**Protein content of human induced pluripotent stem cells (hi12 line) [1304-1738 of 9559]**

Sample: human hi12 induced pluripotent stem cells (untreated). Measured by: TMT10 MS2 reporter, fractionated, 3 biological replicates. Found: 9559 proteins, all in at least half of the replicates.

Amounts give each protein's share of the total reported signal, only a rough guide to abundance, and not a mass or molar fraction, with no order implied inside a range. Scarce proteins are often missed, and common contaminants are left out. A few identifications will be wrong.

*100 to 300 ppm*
A1BG (Alpha-1B-glycoprotein) [P04217]; AACS (Acetoacetyl-CoA synthetase) [Q86V21]; ABCF3 (ATP-binding cassette sub-family F member 3) [Q9NUQ8]; ACAD8 (Isobutyryl-CoA dehydrogenase, mitochondrial) [Q9UKU7]; ACAP2 (Arf-GAP with coiled-coil, ANK repeat and PH domain-containing protein 2) [Q15057]; ACAT2 (Acetyl-CoA acetyltransferase, cytosolic) [Q9BWD1]; ACTG1 (Actin, cytoplasmic 2) [P63261]; ACTR1A (Alpha-centractin) [P61163]; ADD3 (Gamma-adducin) [Q9UEY8]; AK4 (Adenylate kinase 4, mitochondrial) [P27144]; AKAP1 (A-kinase anchor protein 1, mitochondrial) [Q92667]; AKAP8 (A-kinase anchor protein 8) [O43823]; ALDH3A2 (Aldehyde dehydrogenase family 3 member A2) [P51648]; ALPL (Alkaline phosphatase, tissue-nonspecific isozyme) [P05186]; ANKFY1 (Rabankyrin-5) [Q9P2R3]; ANKRD28 (Serine/threonine-protein phosphatase 6 regulatory ankyrin repeat subunit A) [O15084]; ANP32A (Acidic leucine-rich nuclear phosphoprotein 32 family member A) [P39687]; ANXA3 (Annexin A3) [P12429]; AP1G1 (AP-1 complex subunit gamma-1) [O43747]; APMAP (Adipocyte plasma membrane-associated protein) [Q9HDC9].
ARAP1 (Arf-GAP with Rho-GAP domain, ANK repeat and PH domain-containing protein 1) [Q96P48]; ARFGAP2 (ADP-ribosylation factor GTPase-activating protein 2) [Q8N6H7]; ARFIP1 (Arfaptin-1) [P53367]; ARHGAP12 (Rho GTPase-activating protein 12) [Q8IWW6]; ARHGDIA (Rho GDP-dissociation inhibitor 1) [P52565]; ARHGEF1 (Rho guanine nucleotide exchange factor 1) [Q92888]; ARID1B (AT-rich interactive domain-containing protein 1B) [Q8NFD5]; ASH2L (Set1/Ash2 histone methyltransferase complex subunit ASH2) [Q9UBL3]; ASPH (Aspartyl/asparaginyl beta-hydroxylase) [Q12797]; ASS1 (Argininosuccinate synthase) [P00966]; ATL2 (Atlastin-2) [Q8NHH9]; ATL3 (Atlastin-3) [Q6DD88]; ATP5PB (ATP synthase peripheral stalk subunit b, mitochondrial) [P24539]; ATP5PD (ATP synthase peripheral stalk subunit d, mitochondrial) [O75947]; ATP5PO (ATP synthase peripheral stalk subunit OSCP, mitochondrial) [P48047]; ATP6V1B2 (V-type proton ATPase subunit B, brain isoform) [P21281]; ATP6V1E1 (V-type proton ATPase subunit E 1) [P36543]; AZGP1 (Zinc-alpha-2-glycoprotein) [P25311]; BAZ2A (Bromodomain adjacent to zinc finger domain protein 2A) [Q9UIF9]; BCCIP (BRCA2 and CDKN1A-interacting protein) [Q9P287].
BCR (Breakpoint cluster region protein) [P11274]; BEND3 (BEN domain-containing protein 3) [Q5T5X7]; BRD3 (Bromodomain-containing protein 3) [Q15059]; BSG (Basigin) [P35613]; BTAF1 (TATA-binding protein-associated factor 172) [O14981]; BUB3 (Mitotic checkpoint protein BUB3) [O43684]; BYSL (Bystin) [Q13895]; BZW2 (eIF5-mimic protein 1) [E7ETZ4]; CAPZA1 (F-actin-capping protein subunit alpha-1) [P52907]; CBL (E3 ubiquitin-protein ligase CBL) [P22681]; CBX1 (Chromobox protein homolog 1) [P83916]; CC2D1A (Coiled-coil and C2 domain-containing protein 1A) [Q6P1N0]; CCDC124 (Coiled-coil domain-containing protein 124) [Q96CT7]; CCZ1/CCZ1B (Vacuolar fusion protein CCZ1 homolog) [P86791]; CDC23 (Cell division cycle protein 23 homolog) [Q9UJX2]; CDC27 (Cell division cycle protein 27 homolog) [P30260]; CDC40 (Pre-mRNA-processing factor 17) [O60508]; CDK1 (Cyclin-dependent kinase 1) [P06493]; CDK12 (Cyclin-dependent kinase 12) [Q9NYV4]; CDKAL1 (Threonylcarbamoyladenosine tRNA methylthiotransferase) [Q5VV42].
CERT1 (Ceramide transfer protein) [Q9Y5P4]; CHCHD3 (MICOS complex subunit MIC19) [Q9NX63]; CHD2 (Chromodomain-helicase-DNA-binding protein 2) [O14647]; CIAPIN1 (Anamorsin) [Q6FI81]; CKAP2 (Cytoskeleton-associated protein 2) [Q8WWK9]; CKMT1A (Creatine kinase U-type, mitochondrial) [P12532]; CLINT1 (Clathrin interactor 1) [Q14677]; CLIP2 (CAP-Gly domain-containing linker protein 2) [Q9UDT6]; CMTR1 (Cap-specific mRNA (nucleoside-2'-O-)-methyltransferase 1) [Q8N1G2]; CNOT3 (CCR4-NOT transcription complex subunit 3) [O75175]; COLGALT1 (Procollagen galactosyltransferase 1) [Q8NBJ5]; COPS2 (COP9 signalosome complex subunit 2) [P61201]; COPS3 (COP9 signalosome complex subunit 3) [Q9UNS2]; CORO1B (Coronin-1B) [Q9BR76]; CPS1 (Carbamoyl-phosphate synthase [ammonia], mitochondrial) [P31327]; CPSF2 (Cleavage and polyadenylation specificity factor subunit 2) [Q9P2I0]; CPT2 (Carnitine O-palmitoyltransferase 2, mitochondrial) [P23786]; CRABP2 (Cellular retinoic acid-binding protein 2) [P29373]; CRNKL1 (Crooked neck-like protein 1) [Q9BZJ0]; CSNK2A1/CSNK2A3 (Casein kinase II subunit alpha) [P68400].
CSTF1 (Cleavage stimulation factor subunit 1) [Q05048]; CTBP2 (C-terminal-binding protein 2) [P56545]; CTNNBL1 (Beta-catenin-like protein 1) [Q8WYA6]; CUL4A (Cullin-4A) [Q13619]; CWC27 (Spliceosome-associated protein CWC27 homolog) [Q6UX04]; CWF19L2 (CWF19-like protein 2) [Q2TBE0]; CXADR (Coxsackievirus and adenovirus receptor) [P78310]; DAP3 (Small ribosomal subunit protein mS29) [P51398]; DAPK1 (Death-associated protein kinase 1) [P53355]; DARS2 (Aspartate--tRNA ligase, mitochondrial) [Q6PI48]; DCTN2 (Dynactin subunit 2) [Q13561]; DDX20 (Probable ATP-dependent RNA helicase DDX20) [Q9UHI6]; DDX41 (Probable ATP-dependent RNA helicase DDX41) [Q9UJV9]; DHCR24 (Delta(24)-sterol reductase) [Q15392]; DHX38 (Pre-mRNA-splicing factor ATP-dependent RNA helicase PRP16) [Q92620]; DHX8 (ATP-dependent RNA helicase DHX8) [Q14562]; DIAPH3 (Protein diaphanous homolog 3) [Q9NSV4]; DLAT (Dihydrolipoyllysine-residue acetyltransferase component of pyruvate dehydrogenase complex, mitochondrial) [P10515]; DNAAF5 (Dynein axonemal assembly factor 5) [Q86Y56]; DNAJC10 (DnaJ homolog subfamily C member 10) [Q8IXB1].
DNAJC13 (DnaJ homolog subfamily C member 13) [O75165]; DYNC1I2 (Cytoplasmic dynein 1 intermediate chain 2) [Q13409]; ECH1 (Delta(3,5)-Delta(2,4)-dienoyl-CoA isomerase, mitochondrial) [Q13011]; ECI2 (Enoyl-CoA delta isomerase 2) [O75521]; ECT2 (Protein ECT2) [Q9H8V3]; EIF1AX (Eukaryotic translation initiation factor 1A, X-chromosomal) [P47813]; EMD (Emerin) [P50402]; ENO2 (Gamma-enolase) [P09104]; EP400 (E1A-binding protein p400) [Q96L91]; EPB41 (Protein 4.1) [P11171]; EPCAM (Epithelial cell adhesion molecule) [P16422]; EPS15 (Epidermal growth factor receptor substrate 15) [P42566]; ERBB2 (Receptor tyrosine-protein kinase erbB-2) [P04626]; ERO1A (ERO1-like protein alpha) [Q96HE7]; ETFA (Electron transfer flavoprotein subunit alpha, mitochondrial) [P13804]; ETFB (Electron transfer flavoprotein subunit beta) [P38117]; EXOC1 (Exocyst complex component 1) [Q9NV70]; EXOC2 (Exocyst complex component 2) [Q96KP1]; EXOC4 (Exocyst complex component 4) [Q96A65]; EXOC7 (Exocyst complex component 7) [Q9UPT5].
F11R (Junctional adhesion molecule A) [Q9Y624]; FAM3C (Protein FAM3C) [Q92520]; FAT1 (Protocadherin Fat 1) [Q14517]; FBN2 (Fibrillin-2) [P35556]; FDPS (Farnesyl pyrophosphate synthase) [P14324]; FHL1 (Four and a half LIM domains protein 1) [Q5JXI8]; FIP1L1 (Pre-mRNA 3'-end-processing factor FIP1) [Q6UN15]; FLT1 (Vascular endothelial growth factor receptor 1) [P17948]; FMNL2 (Formin-like protein 2) [Q96PY5]; G3BP2 (Ras GTPase-activating protein-binding protein 2) [Q9UN86]; GABPA (GA-binding protein alpha chain) [Q06546]; GAK (Cyclin-G-associated kinase) [O14976]; GAPVD1 (GTPase-activating protein and VPS9 domain-containing protein 1) [Q14C86]; GATAD2B (Transcriptional repressor p66-beta) [Q8WXI9]; GCDH (Glutaryl-CoA dehydrogenase, mitochondrial) [Q92947]; GCLC (Glutamate--cysteine ligase catalytic subunit) [P48506]; GIGYF1 (GRB10-interacting GYF protein 1) [O75420]; GLO1 (Lactoylglutathione lyase) [Q04760]; GLYR1 (Cytokine-like nuclear factor N-PAC) [Q49A26]; GMDS (GDP-mannose 4,6 dehydratase) [O60547].
GNB1 (Guanine nucleotide-binding protein G(I)/G(S)/G(T) subunit beta-1) [P62873]; GNL3L (Guanine nucleotide-binding protein-like 3-like protein) [Q9NVN8]; GPATCH8 (G patch domain-containing protein 8) [Q9UKJ3]; GPHN (Gephyrin) [Q9NQX3]; GSN (Gelsolin) [P06396]; GSPT1 (Eukaryotic peptide chain release factor GTP-binding subunit ERF3A) [P15170]; GSS (Glutathione synthetase) [P48637]; GTF2F2 (General transcription factor IIF subunit 2) [P13984]; H1-4 (Histone H1.4) [P10412]; HARS1 (Histidine--tRNA ligase, cytoplasmic) [P12081]; HDGFL2 (Hepatoma-derived growth factor-related protein 2) [Q7Z4V5]; HERC4 (Probable E3 ubiquitin-protein ligase HERC4) [Q5GLZ8]; HIBCH (3-hydroxyisobutyryl-CoA hydrolase, mitochondrial) [Q6NVY1]; HMGN2 (Non-histone chromosomal protein HMG-17) [P05204]; HMGN5 (High mobility group nucleosome-binding domain-containing protein 5) [P82970]; HMOX2 (Heme oxygenase 2) [P30519]; HP1BP3 (Heterochromatin protein 1-binding protein 3) [Q5SSJ5]; HSD17B10 (3-hydroxyacyl-CoA dehydrogenase type-2) [Q99714]; IGF2BP2 (Insulin-like growth factor 2 mRNA-binding protein 2) [Q9Y6M1]; ILK (Scaffold protein ILK) [Q13418].
INCENP (Inner centromere protein) [Q9NQS7]; INTS1 (Integrator complex subunit 1) [Q8N201]; IPO4 (Importin-4) [Q8TEX9]; IWS1 (Protein IWS1 homolog) [Q96ST2]; KDM2B (Lysine-specific demethylase 2B) [Q8NHM5]; KDM5B (Lysine-specific demethylase 5B) [Q9UGL1]; KIAA1217 (Sickle tail protein homolog) [Q5T5P2]; KIF20A (Kinesin-like protein KIF20A) [O95235]; KIF21A (Kinesin-like protein KIF21A) [Q7Z4S6]; KIFBP (KIF-binding protein) [Q96EK5]; KMT2D (Histone-lysine N-methyltransferase 2D) [O14686]; KNL1 (Outer kinetochore KNL1 complex subunit KNL1) [Q8NG31]; KRR1 (KRR1 small subunit processome component homolog) [Q13601]; KYAT3 (Kynurenine--oxoglutarate transaminase 3) [Q6YP21]; LARP4 (La-related protein 4) [Q71RC2]; LLGL1 (Lethal(2) giant larvae protein homolog 1) [Q15334]; LMAN2 (Vesicular integral-membrane protein VIP36) [Q12907]; LRPAP1 (Alpha-2-macroglobulin receptor-associated protein) [P30533]; LRRC59 (Leucine-rich repeat-containing protein 59) [Q96AG4]; LRRFIP1 (Leucine-rich repeat flightless-interacting protein 1) [Q32MZ4].
LSG1 (Large subunit GTPase 1 homolog) [Q9H089]; LSM14B (Protein LSM14 homolog B) [Q9BX40]; LSS (Lanosterol synthase) [P48449]; LUC7L (Putative RNA-binding protein Luc7-like 1) [Q9NQ29]; LUC7L3 (Luc7-like protein 3) [O95232]; LYPLA2 (Acyl-protein thioesterase 2) [O95372]; MAGOH (Protein mago nashi homolog) [P61326]; MAN2B1 (Lysosomal alpha-mannosidase) [O00754]; MAP1S (Microtubule-associated protein 1S) [Q66K74]; MAP2K6 (Dual specificity mitogen-activated protein kinase kinase 6) [P52564]; MAP3K4 (Mitogen-activated protein kinase kinase kinase 4) [Q9Y6R4]; MCCC2 (Methylcrotonoyl-CoA carboxylase beta chain, mitochondrial) [Q9HCC0]; MCMBP (Mini-chromosome maintenance complex-binding protein) [Q9BTE3]; ME2 (NAD-dependent malic enzyme, mitochondrial) [P23368]; MED1 (Mediator of RNA polymerase II transcription subunit 1) [Q15648]; METTL3 (N(6)-adenosine-methyltransferase catalytic subunit METTL3) [Q86U44]; MGME1 (Mitochondrial genome maintenance exonuclease 1) [Q9BQP7]; MICAL1 ([F-actin]-monooxygenase MICAL1) [Q8TDZ2]; MIF (Macrophage migration inhibitory factor) [P14174]; MIOS (GATOR2 complex protein MIOS) [Q9NXC5].
MLEC (Malectin) [Q14165]; MMS19 (MMS19 nucleotide excision repair protein homolog) [Q96T76]; MORF4L1 (Mortality factor 4-like protein 1) [Q9UBU8]; MPDZ (Multiple PDZ domain protein) [O75970]; MPHOSPH10 (U3 small nucleolar ribonucleoprotein protein MPP10) [O00566]; MPRIP (Myosin phosphatase Rho-interacting protein) [Q6WCQ1]; MRPL11 (Large ribosomal subunit protein uL11m) [Q9Y3B7]; MRPS9 (Small ribosomal subunit protein uS9m) [P82933]; MRTO4 (mRNA turnover protein 4 homolog) [Q9UKD2]; MSH3 (DNA mismatch repair protein Msh3) [P20585]; MTAP (S-methyl-5'-thioadenosine phosphorylase) [Q13126]; MTR (Methionine synthase) [Q99707]; MYCBP2 (E3 ubiquitin-protein ligase MYCBP2) [O75592]; MYH14 (Myosin-14) [Q7Z406]; MYO10 (Unconventional myosin-X) [Q9HD67]; NAE1 (NEDD8-activating enzyme E1 regulatory subunit) [Q13564]; NANS (N-acetylneuraminate-9-phosphate synthase) [Q9NR45]; NAPA (Alpha-soluble NSF attachment protein) [P54920]; NDUFV1 (NADH dehydrogenase [ubiquinone] flavoprotein 1, mitochondrial) [P49821]; NEK9 (Serine/threonine-protein kinase Nek9) [Q8TD19].
NF1 (Neurofibromin) [P21359]; NKRF (NF-kappa-B-repressing factor) [O15226]; NNT (NAD(P) transhydrogenase, mitochondrial) [Q13423]; NOC3L (Nucleolar complex protein 3 homolog) [Q8WTT2]; NOL10 (Nucleolar protein 10) [Q9BSC4]; NPTX1 (Neuronal pentraxin-1) [Q15818]; NSD2 (Histone-lysine N-methyltransferase NSD2) [O96028]; NSFL1C (NSFL1 cofactor p47) [Q9UNZ2]; NUDCD1 (NudC domain-containing protein 1) [Q96RS6]; NUDT21 (Cleavage and polyadenylation specificity factor subunit 5) [O43809]; NUDT5 (ADP-sugar pyrophosphatase) [Q9UKK9]; NUF2 (Kinetochore protein Nuf2) [Q9BZD4]; NUP160 (Nuclear pore complex protein Nup160) [Q12769]; NUP54 (Nucleoporin p54) [Q7Z3B4]; NUP88 (Nuclear pore complex protein Nup88) [Q99567]; NUSAP1 (Nucleolar and spindle-associated protein 1) [Q9BXS6]; NXF1 (Nuclear RNA export factor 1) [Q9UBU9]; OBSL1 (Obscurin-like protein 1) [O75147]; OGFOD1 (Prolyl 3-hydroxylase OGFOD1) [Q8N543]; OSBPL8 (Oxysterol-binding protein-related protein 8) [Q9BZF1].
OXCT1 (Succinyl-CoA:3-ketoacid coenzyme A transferase 1, mitochondrial) [P55809]; PALS2 (Protein PALS2) [Q9NZW5]; PAPOLA (Poly(A) polymerase alpha) [P51003]; PARG (Poly(ADP-ribose) glycohydrolase) [Q86W56]; PCDH1 (Protocadherin-1) [Q08174]; PCF11 (Pre-mRNA cleavage complex 2 protein Pcf11) [O94913]; PCMT1 (Protein-L-isoaspartate(D-aspartate) O-methyltransferase) [P22061]; PDAP1 (28 kDa heat- and acid-stable phosphoprotein) [Q13442]; PELP1 (Proline-, glutamic acid- and leucine-rich protein 1) [Q8IZL8]; PFDN2 (Prefoldin subunit 2) [Q9UHV9]; PFDN5 (Prefoldin subunit 5) [Q99471]; PFKL (ATP-dependent 6-phosphofructokinase, liver type) [P17858]; PGAM5 (Serine/threonine-protein phosphatase PGAM5, mitochondrial) [Q96HS1]; PGM2L1 (Glucose 1,6-bisphosphate synthase) [Q6PCE3]; PGM3 (Phosphoacetylglucosamine mutase) [O95394]; PGRMC1 (Membrane-associated progesterone receptor component 1) [O00264]; PHF6 (PHD finger protein 6) [Q8IWS0]; PITRM1 (Presequence protease, mitochondrial) [Q5JRX3]; PKN1 (Serine/threonine-protein kinase N1) [Q16512]; PLOD1 (Procollagen-lysine,2-oxoglutarate 5-dioxygenase 1) [Q02809].
PLRG1 (Pleiotropic regulator 1) [O43660]; PLS1 (Plastin-1) [Q14651]; PLXNB2 (Plexin-B2) [O15031]; PMM2 (Phosphomannomutase 2) [O15305]; PMPCA (Mitochondrial-processing peptidase subunit alpha) [Q10713]; PMPCB (Mitochondrial-processing peptidase subunit beta) [O75439]; PMS1 (PMS1 protein homolog 1) [P54277]; PNP (Purine nucleoside phosphorylase) [P00491]; POLD3 (DNA polymerase delta subunit 3) [Q15054]; POLR1E (DNA-directed RNA polymerase I subunit RPA49) [Q9GZS1]; POLR3B (DNA-directed RNA polymerase III subunit RPC2) [Q9NW08]; POLR3E (DNA-directed RNA polymerase III subunit RPC5) [Q9NVU0]; PPA2 (Inorganic pyrophosphatase 2, mitochondrial) [Q9H2U2]; PPFIA1 (Liprin-alpha-1) [Q13136]; PPIG (Peptidyl-prolyl cis-trans isomerase G) [Q13427]; PPIL1 (Peptidyl-prolyl cis-trans isomerase-like 1) [Q9Y3C6]; PPP2R5D (Serine/threonine-protein phosphatase 2A 56 kDa regulatory subunit delta isoform) [Q14738]; PPWD1 (Peptidylprolyl isomerase domain and WD repeat-containing protein 1) [Q96BP3]; PRIM1 (DNA primase small subunit) [P49642]; PRKCD (Protein kinase C delta type) [Q05655].
PRPF3 (U4/U6 small nuclear ribonucleoprotein Prp3) [O43395]; PRPF31 (U4/U6 small nuclear ribonucleoprotein Prp31) [Q8WWY3]; PRR14L (Protein PRR14L) [Q5THK1]; PSAP (Prosaposin) [P07602]; PSMB3 (Proteasome subunit beta type-3) [P49720]; PSMB4 (Proteasome subunit beta type-4) [P28070]; PSMB6 (Proteasome subunit beta type-6) [P28072]; PSMB7 (Proteasome subunit beta type-7) [Q99436]; PSMD14 (26S proteasome non-ATPase regulatory subunit 14) [O00487]; PSME3 (Proteasome activator complex subunit 3) [P61289]; PSME4 (Proteasome activator complex subunit 4) [Q14997]; PTGES2 (Prostaglandin E synthase 2) [Q9H7Z7]; PTMA (Prothymosin alpha) [P06454]; PTPN11 (Tyrosine-protein phosphatase non-receptor type 11) [Q06124]; PTPRF (Receptor-type tyrosine-protein phosphatase F) [P10586]; PUM3 (Pumilio homolog 3) [Q15397]; PXDN (Peroxidasin homolog) [Q92626]; RAB11A/RAB11B (Ras-related protein Rab-11A) [P62491]; RAB14 (Ras-related protein Rab-14) [P61106]; RAB2A (Ras-related protein Rab-2A) [P61019].
RAB7A (Ras-related protein Rab-7a) [P51149]; RAD23B (UV excision repair protein RAD23 homolog B) [P54727]; RALY (RNA-binding protein Raly) [Q9UKM9]; RANBP3 (Ran-binding protein 3) [Q9H6Z4]; RAP1GDS1 (Rap1 GTPase-GDP dissociation stimulator 1) [P52306]; RB1CC1 (RB1-inducible coiled-coil protein 1) [Q8TDY2]; RBBP4 (Histone-binding protein RBBP4) [Q09028]; RBBP7 (Histone-binding protein RBBP7) [Q16576]; RBM10 (RNA-binding protein 10) [P98175]; RBM34 (RNA-binding protein 34) [P42696]; RBPJ (Recombining binding protein suppressor of hairless) [Q06330]; RCC1 (Regulator of chromosome condensation) [P18754]; REPS1 (RalBP1-associated Eps domain-containing protein 1) [Q96D71]; RFC3 (Replication factor C subunit 3) [P40938]; RHOA (Transforming protein RhoA) [P61586]; RNH1 (Ribonuclease inhibitor) [P13489]; RNPEP (Aminopeptidase B) [Q9H4A4]; RPL19 (Large ribosomal subunit protein eL19) [P84098]; RPL26 (Large ribosomal subunit protein uL24) [P61254]; RPL31 (Large ribosomal subunit protein eL31) [P62899].
RPL35 (Large ribosomal subunit protein uL29) [P42766]; RPLP2 (Large ribosomal subunit protein P2) [P05387]; RPS25 (Small ribosomal subunit protein eS25) [P62851]; RRAS2 (Ras-related protein R-Ras2) [P62070]; RRS1 (Ribosome biogenesis regulatory protein homolog) [Q15050]; RTRAF (RNA transcription, translation and transport factor protein) [Q9Y224]; SAMM50 (Sorting and assembly machinery component 50 homolog) [Q9Y512]; SAP18 (Histone deacetylase complex subunit SAP18) [O00422]; SCRN1 (Secernin-1) [Q12765]; SEC23B (Protein transport protein Sec23B) [Q15437]; SEC24C (Protein transport protein Sec24C) [P53992]; SEMA6A (Semaphorin-6A) [Q9H2E6]; SEPHS1 (Selenide, water dikinase 1) [P49903]; SEPTIN10 (Septin-10) [Q9P0V9]; SETD2 (Histone-lysine N-methyltransferase SETD2) [Q9BYW2]; SETD3 (Actin-histidine N-methyltransferase) [Q86TU7]; SF3A3 (Splicing factor 3A subunit 3) [Q12874]; SHTN1 (Shootin-1) [A0MZ66]; SLC25A24 (Mitochondrial adenyl nucleotide antiporter SLC25A24) [Q6NUK1]; SLMAP (Sarcolemmal membrane-associated protein) [Q14BN4].
SMARCAD1 (SWI/SNF-related matrix-associated actin-dependent regulator of chromatin subfamily A containing DEAD/H box 1) [Q9H4L7]; SMARCD1 (SWI/SNF-related matrix-associated actin-dependent regulator of chromatin subfamily D member 1) [Q96GM5]; SMARCE1 (SWI/SNF-related matrix-associated actin-dependent regulator of chromatin subfamily E member 1) [Q969G3]; SMC5 (Structural maintenance of chromosomes protein 5) [Q8IY18]; SNRNP40 (U5 small nuclear ribonucleoprotein 40 kDa protein) [Q96DI7]; SNRPA1 (U2 small nuclear ribonucleoprotein A') [P09661]; SORD (Sorbitol dehydrogenase) [Q00796]; SORT1 (Sortilin) [Q99523]; SPAG5 (Sperm-associated antigen 5) [Q96R06]; SPCS2 (Signal peptidase complex subunit 2) [Q15005]; SPINT1 (Kunitz-type protease inhibitor 1) [O43278]; SRM (Spermidine synthase) [P19623]; SRP9 (Signal recognition particle 9 kDa protein) [P49458]; SRRM1 (Serine/arginine repetitive matrix protein 1) [Q8IYB3]; SRSF9 (Serine/arginine-rich splicing factor 9) [Q13242]; STAT3 (Signal transducer and activator of transcription 3) [P40763]; STAT5B (Signal transducer and activator of transcription 5B) [P51692]; STAU2 (Double-stranded RNA-binding protein Staufen homolog 2) [Q9NUL3]; STRN (Striatin) [O43815]; STRN3 (Striatin-3) [Q13033].
STUB1 (E3 ubiquitin-protein ligase CHIP) [Q9UNE7]; STXBP2 (Syntaxin-binding protein 2) [Q15833]; SUCLG2 (Succinate--CoA ligase [GDP-forming] subunit beta, mitochondrial) [Q96I99]; SUGP2 (SURP and G-patch domain-containing protein 2) [Q8IX01]; SVIL (Supervillin) [O95425]; TAF6 (Transcription initiation factor TFIID subunit 6) [P49848]; TAOK1 (Serine/threonine-protein kinase TAO1) [Q7L7X3]; TASOR (Protein TASOR) [Q9UK61]; TBC1D15 (TBC1 domain family member 15) [Q8TC07]; TBCB (Tubulin-folding cofactor B) [Q99426]; TBCE (Tubulin-specific chaperone E) [Q15813]; TBL1XR1 (F-box-like/WD repeat-containing protein TBL1XR1) [Q9BZK7]; TBL3 (Transducin beta-like protein 3) [Q12788]; TCF20 (Transcription factor 20) [Q9UGU0]; TES (Testin) [Q9UGI8]; TFIP11 (Tuftelin-interacting protein 11) [Q9UBB9]; THADA (tRNA (32-2'-O)-methyltransferase regulator THADA) [Q6YHU6]; THOC1 (THO complex subunit 1) [Q96FV9]; THOC5 (THO complex subunit 5) [Q13769]; THUMPD3 (tRNA (guanine(6)-N(2))-methyltransferase THUMP3) [Q9BV44].
THYN1 (Thymocyte nuclear protein 1) [Q9P016]; TIAL1 (Nucleolysin TIAR) [Q01085]; TIMELESS (Protein timeless homolog) [Q9UNS1]; TLE3 (Transducin-like enhancer protein 3) [Q04726]; TM9SF3 (Transmembrane 9 superfamily member 3) [Q9HD45]; TMED2 (Transmembrane emp24 domain-containing protein 2) [Q15363]; TMEM214 (Transmembrane protein 214) [Q6NUQ4]; TMOD3 (Tropomodulin-3) [Q9NYL9]; TNRC6B (Trinucleotide repeat-containing gene 6B protein) [Q9UPQ9]; TPD52L2 (Tumor protein D54) [O43399]; TRAPPC8 (Trafficking protein particle complex subunit 8) [Q9Y2L5]; TRIP10 (Thyroid hormone receptor interactor 10) [W4VSQ9]; TRMT5 (tRNA (guanine(37)-N(1))-methyltransferase) [Q32P41]; TRNT1 (CCA tRNA nucleotidyltransferase 1, mitochondrial) [Q96Q11]; TSFM (Elongation factor Ts, mitochondrial) [P43897]; TSR1 (Pre-rRNA-processing protein TSR1 homolog) [Q2NL82]; TTC1 (Tetratricopeptide repeat protein 1) [Q99614]; TTC27 (Tetratricopeptide repeat protein 27) [Q6P3X3]; TUBA1C (Tubulin alpha-1C chain) [Q9BQE3]; TUBB3 (Tubulin beta-3 chain) [Q13509].
TUBGCP2 (Gamma-tubulin complex component 2) [Q9BSJ2]; TXLNA (Alpha-taxilin) [P40222]; TXLNG (Gamma-taxilin) [Q9NUQ3]; UACA (Uveal autoantigen with coiled-coil domains and ankyrin repeats) [Q9BZF9]; UBAP2 (Ubiquitin-associated protein 2) [Q5T6F2]; UBE2N/UBE2NL (Ubiquitin-conjugating enzyme E2 N) [P61088]; UBE4B (Ubiquitin conjugation factor E4 B) [O95155]; UNC13B (Protein unc-13 homolog B) [O14795]; UQCRB (Cytochrome b-c1 complex subunit 7) [P14927]; URB1 (Nucleolar pre-ribosomal-associated protein 1) [O60287]; URB2 (Unhealthy ribosome biogenesis protein 2 homolog) [Q14146]; USP28 (Ubiquitin carboxyl-terminal hydrolase 28) [Q96RU2]; USP36 (Ubiquitin carboxyl-terminal hydrolase 36) [Q9P275]; UTP15 (U3 small nucleolar RNA-associated protein 15 homolog) [Q8TED0]; VASP (Vasodilator-stimulated phosphoprotein) [P50552]; VCPIP1 (Deubiquitinating protein VCPIP1) [Q96JH7]; VDAC3 (Non-selective voltage-gated ion channel VDAC3) [Q9Y277]; VLDLR (Very low-density lipoprotein receptor) [P98155]; VPS13A (Intermembrane lipid transfer protein VPS13A) [Q96RL7]; VPS33B (Vacuolar protein sorting-associated protein 33B) [Q9H267].
VPS4A (Vacuolar protein sorting-associated protein 4A) [Q9UN37]; WASHC4 (WASH complex subunit 4) [Q2M389]; WDR33 (pre-mRNA 3' end processing protein WDR33) [Q9C0J8]; WDR43 (WD repeat-containing protein 43) [Q15061]; WDR62 (WD repeat-containing protein 62) [O43379]; WDR75 (WD repeat-containing protein 75) [Q8IWA0]; XPO4 (Exportin-4) [Q9C0E2]; XRCC1 (X-ray repair cross complementing 1) [F5H8D7]; YTHDF3 (YTH domain-containing family protein 3) [Q7Z739]; YWHAB (14-3-3 protein beta/alpha) [P31946]; ZC3H13 (Zinc finger CCCH domain-containing protein 13) [Q5T200]; ZC3H7A (Zinc finger CCCH domain-containing protein 7A) [Q8IWR0]; ZNF622 (Cytoplasmic 60S subunit biogenesis factor ZNF622) [Q969S3]; ZRANB2 (Zinc finger Ran-binding domain-containing protein 2) [O95218]; ZW10 (Centromere/kinetochore protein zw10 homolog) [O43264].